SPCC1827.05c – Uncharacterized RNA-binding protein C1827.05c in Schizosaccharomyces pombe

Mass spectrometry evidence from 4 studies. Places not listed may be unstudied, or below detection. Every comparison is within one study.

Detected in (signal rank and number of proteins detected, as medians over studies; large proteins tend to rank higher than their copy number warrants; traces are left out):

- cultured cells	no. 1500 of 3000 (2 studies, 1300 to 1700)

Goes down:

- phosphate-free medium for 4 h vs before starvation — Schizosaccharomyces pombe whole-cell lysates — 1.7x
- phosphate-free medium for 8 h vs before starvation — Schizosaccharomyces pombe whole-cell lysates — 3.7x
- phosphate-free medium for 12 h vs before starvation — Schizosaccharomyces pombe whole-cell lysates — 5.1x
- phosphate-free medium for 24 h vs before starvation — Schizosaccharomyces pombe whole-cell lysates — 6.5x

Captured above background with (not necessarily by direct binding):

- Bin3-Protein A pull-down vs untagged control pull-down — Protein A pull-downs from Schizosaccharomyces pombe cells — quantified only in Bin3 bait (n=2)